CTHT_0014020 26S proteasome regulatory subunit rpn5-like protein in Chaetomium thermophilum

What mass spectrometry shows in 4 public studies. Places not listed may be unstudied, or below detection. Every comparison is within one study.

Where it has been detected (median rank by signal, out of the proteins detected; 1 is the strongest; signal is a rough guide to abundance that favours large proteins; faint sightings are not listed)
- mycelium: rank 500 of 3700 (1 study)
- cultured cells: rank 640 of 5000 (1 study)

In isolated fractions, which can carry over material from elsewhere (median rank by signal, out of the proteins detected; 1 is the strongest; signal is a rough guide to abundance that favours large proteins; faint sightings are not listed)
- cultured cells, high-molecular-weight SEC fractions: rank 140 of 3000 (1 study)

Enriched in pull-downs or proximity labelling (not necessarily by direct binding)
- ribosome-pellet fraction of anti-FLAG pull-downs from Chaetomium thermophilum membranes | SND3-TwinStrep/CCDC47-FLAG pull-down vs wild-type control pull-down, both in the ribosome-pellet fraction | quantified only in SND3/CCDC47 pellet (n=4)